## AU RNA binding methylglutaconyl-CoA hydratase (AUH) in Sus scrofa [F1RN10]

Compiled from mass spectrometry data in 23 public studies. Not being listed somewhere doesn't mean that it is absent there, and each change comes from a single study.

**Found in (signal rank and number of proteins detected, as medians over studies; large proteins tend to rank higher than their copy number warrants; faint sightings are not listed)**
  caudate nucleus	#380 of 5100 (1 study)
  skeletal muscle	#370 of 3000 (1 study)
  kidney	#420 of 3300 (1 study)
  cerebral cortex	#560 of 4600 (1 study)
  anterior pituitary cells	#1000 of 6400 (1 study)
  granulosa cells	#740 of 3100 (1 study)
  sperm	#540 of 1500 (2 studies, 480 to 590)
  sperm	#620 of 1700 (1 study)
  pituitary gland	#1300 of 6400 (1 study)
  pancreas	#1500 of 6500 (2 studies, 1400 to 1600)
  liver	#1200 of 3700 (2 studies, 1200 to 1300)
  lung	#1300 of 4600 (1 study)
  heart	#970 of 2400 (1 study)
  longissimus dorsi muscle	#1500 of 5100 (1 study)
  fermented sausage (Sus scrofa with Lactococcus lactis)	#1000 of 1900 (1 study)
  glomerulus	#930 of 1400 (1 study)
  pancreatic ductal organoids	#2600 of 8300 (1 study)
  heart left ventricle	#2000 of 3500 (1 study)
  right ventricle	#2500 of 5000 (1 study)
  jejunum	#2100 of 3500 (1 study)
  left ventricle	#2600 of 5000 (1 study)
  cecum	#2300 of 3500 (1 study)
  left atrium	#3000 of 5200 (1 study)
  lung	#3400 of 6100 (1 study)
  right atrium	#3300 of 5200 (1 study)

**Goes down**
  Duchenne muscular dystrophy model (DMD exon 52 deletion) vs wild type [skeletal muscle (tibialis cranialis) of 3.5-month-old pigs]: 1.7-fold (n=3)